**Rhizobium favelukesii gcvT3 (Aminomethyltransferase)**

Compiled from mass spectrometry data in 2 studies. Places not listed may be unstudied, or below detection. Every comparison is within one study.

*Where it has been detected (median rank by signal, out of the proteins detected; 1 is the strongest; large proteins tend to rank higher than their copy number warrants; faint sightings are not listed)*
- cultured cells [#450 of 3300 (1 study)]

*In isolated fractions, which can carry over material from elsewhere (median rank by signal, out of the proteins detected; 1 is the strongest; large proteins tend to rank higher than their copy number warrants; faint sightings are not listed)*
- cultured cells, membranes [#240 of 2800 (1 study)]
- cultured cells, cytosol [#440 of 1800 (1 study)]